# HOXB9 Homeobox protein Hox-B9 in Homo sapiens

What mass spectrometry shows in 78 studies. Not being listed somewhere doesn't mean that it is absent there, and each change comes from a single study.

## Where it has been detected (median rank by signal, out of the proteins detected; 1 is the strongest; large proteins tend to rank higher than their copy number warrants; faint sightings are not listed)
- transplanted colon organoids  rank 1900 of 4700 (1 study)
- Flp-In T-REx 293 cells  rank 2700 of 8300 (1 study)
- colon organoids  rank 2900 of 7500 (1 study)
- HEK293T cells  rank 3300 of 6700 (18 studies, middle half 2300 to 3900)
- HT-29 cells  rank 4100 of 9400 (2 studies, 3800 to 4400)
- K562 cells  rank 3600 of 7000 (13 studies, middle half 3100 to 4700)
- SW620 cells  rank 3600 of 6500 (1 study)
- SW1463 cells  rank 4200 of 8600 (1 study)
- H460 cells  rank 3800 of 6500 (1 study)
- DLD-1 cells  rank 4500 of 9300 (2 studies)
- proximal tubular epithelial cells  rank 3800 of 6400 (1 study)
- T-REx-293 cells  rank 4900 of 8900 (1 study)
- HEK293 cells  rank 4500 of 7200 (9 studies, middle half 3400 to 4500)
- Flp-In 293 cells  rank 4700 of 7700 (1 study)
- HEK293 Flp-In cells  rank 5100 of 8400 (1 study)
- MIA PaCa-2 cells  rank 4800 of 7300 (2 studies, 3800 to 5900)
- PC-3 cells  rank 5400 of 9000 (1 study)
- PSN1 cells  rank 5600 of 8900 (1 study)
- LS1034 cells  rank 5400 of 7900 (1 study)
- HT-1080 cells  rank 6000 of 8900 (1 study)

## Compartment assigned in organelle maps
- nucleus  NCI-H727 cells, HEK293 cells
- nucleoplasm  HEK293 cells

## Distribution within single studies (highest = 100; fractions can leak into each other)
- soft tissue cancer cell lines 100, pleura cancer cell lines 74, large intestine cancer cell lines 71, urinary tract cancer cells 44, down to thyroid cancer cells 8
- HEK293T cells 100, U2OS cells 18, HCT116 cells 14, RPE1 cells 2
- K562 cells 100, LPS141 cells 20, SK-MEL-147 cells 15

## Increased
- human Flp-In T-REx HEK293 cells inducibly expressing V5-FLAG-tagged GCase or empty vector | E326K GCase overexpression vs empty vector | 1.4x (n=2)
- human Flp-In T-REx HEK293 cells inducibly expressing V5-FLAG-tagged GCase or empty vector | L444P GCase overexpression vs empty vector | 1.7x (n=2)
- human HEK cells with inducible His-tagged SPG7 | doxycycline-induced SPG7 E409Q vs uninduced (DMSO) | 1.7x (n=5)
- human HEK293T cells | chronic heat stress 39 °C for 1 day vs 37 °C, wild type | 2.3x (n=3)
- human HEK293T cells | chronic heat stress 39 °C for 4 days vs 37 °C, wild type | 1.6x (n=3)
- human HEK293T cells | chronic heat stress 39 °C for 4 days vs 37 °C, Hsp90α knockout | 1.6x (n=3)
- human HT29 colorectal cancer cells | PHD2 and GSTP1 double knockout vs control | 3.2x (n=3)
- early-stage non-small cell lung cancer tumours | large cell neuroendocrine carcinoma vs adenocarcinoma | 12x (n=10)
- human PC3 cells | compound T (48 h) vs DMSO | 1.6x (n=3)

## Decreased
- human A375 melanoma cells | riboflavin-deficient vs 1 µM riboflavin medium, 96 h | 2x (n=5)
- human A375 melanoma cells | riboflavin-deficient vs 1 µM riboflavin medium, 144 h | 3.2x (n=5)
- differentiated epithelial cells of human colon organoids grown in vitro vs stem cells of human colon organoids grown in vitro | differentiated cells vs stem cells | 2.3x (n=3)
- human neural stem cells differentiated in culture for 14 days vs human neural stem cells in culture | 14 days of differentiation (PBS) vs undifferentiated | 2.5x (n=3)
- human HEK293 cells | BI03058451 (1 µM, 24 h) vs DMSO | 1.5x (n=3)
- human HEK293 cells | cycloheximide (100 µg/ml, 24 h) vs DMSO | 1.4x (n=3)
- human HEK293 cells | CC-885 (1 µM, 24 h) vs DMSO | 1.5x (n=3)
- human HEK293 cells | COX6B1 knockout vs wild type | 1.8x (n=3)
- human HEK293 cells | ATP5F1B knockout vs wild type | 2x (n=3)
- human HEK293 wild-type cells | hypoxia (1% O2, 1 week) vs normoxia (21% O2) | 2.3x (n=3)
- human HEK293T cells | MG132 vs DMSO in complete medium | 1.6x (n=4)
- human HEK293T cells | MLN4924 vs DMSO in complete medium | 1.6x (n=4)
- human HEK293T cells | MG132 vs DMSO in cysteine-free medium | 1.6x (n=4)
- human HEK293T cells | MLN4924 vs DMSO in cysteine-free medium | 1.6x (n=4)
- human HEK293T cells | MARCHF6 knockout vs non-targeting control | 1.4x (n=3)
- human HT-1080 fibrosarcoma cells | elesclomol with CuCl2 vs vehicle (DMSO) | 1.6x (n=3)
- chronically BRAF-inhibitor adapted human K029A melanoma cells | pitavastatin (24 h) vs DMSO, in LacZ-expressing cells | 1.6x (n=3)
- NP-40-soluble proteins of human K562 cells | heat shock (0 h recovery) vs mock shock | 1.6x (n=3)
- NP-40-soluble proteins of human K562 cells | heat shock (1 h recovery) vs mock shock | 1.3x (n=3)
- NP-40-soluble proteins of human K562 cells | heat shock (2 h recovery) vs mock shock | 1.3x (n=3)
- human PANC-1 pancreatic cancer cells | PRLX-93936 (500 nM, 10 h) vs DMSO | 2.3x (n=3)
- human PANC-1 pancreatic cancer cells | RMC-7977 (168 h) vs DMSO | 1.6x (n=3)

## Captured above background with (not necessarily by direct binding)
- anti-Strep pull-downs from human HEK293 Flp-In T-REx cells inducibly expressing SH-tagged bait | SH-SZT2 pull-down (starved) vs SH-GFP pull-down | quantified only in SZT2 starved (n=6)
- APEX proximity-labelling streptavidin pull-downs from human HEK293 cells expressing mu-opioid receptor | EYA4-APEX vs cytosolic APEX | 6.8x (n=3)
- streptavidin pull-downs from human HEK293 cells | EHMT2-BirA*Flag pull-down vs BirA*Flag alone | quantified only in EHMT2 BioID (n=3)
- anti-GFP pull-downs from human HEK293 cells | GFP-NRBP1 pull-down vs wild-type cells (no GFP), untreated | quantified only in GFP-NRBP1 untreated (n=5, technical repeats)
- GFP-Trap pull-downs from nuclear-enriched extracts of human HEK293 Flp-In T-REx cells | eGFP-FAN1 pull-down vs parental cells without GFP-FAN1 | 4.5x (n=4)
- streptavidin pull-downs of biotinylated proteins from human HEK293T cells | N-terminal BirA-PAX3-FOXO1 proximity labelling vs BirA alone | 9.3x (n=4)
- streptavidin pull-downs of biotinylated proteins from human HEK293T cells | C-terminal BirA-PAX3-FOXO1 proximity labelling vs BirA alone | 5.1x (n=4)
- streptavidin-bead pull-downs from human HEK293T cell lysate | nucleosome pull-down vs empty beads | quantified only in nucleosome (n=3)
- streptavidin-bead pull-downs from human HEK293T cell lysate | chromatosome (unmodified H1.2) pull-down vs empty beads | quantified only in chromatosome unmodified (n=3)
- streptavidin pull-downs of biotinylated proteins from human HEK293T cells expressing miniTurbo fusions | MAFG miniTurbo pull-down (DMSO) vs NLS-miniTurbo control | 14x (n=2)
- streptavidin pull-downs of biotinylated proteins from human HEK293T cells expressing miniTurbo fusions | ZNF746 miniTurbo pull-down (DMSO) vs NLS-miniTurbo control | 2.4x (n=3)
- DNA-bait pull-downs from extracts of human acute leukemia cells | wild-type promoter bait vs mutated promoter bait | 2.6x (n=4)

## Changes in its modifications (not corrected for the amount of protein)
- Y78 phosphorylation (P17482): human DLD-1 cells | 10% serum (10 min) vs untreated | 34x lower (n=4)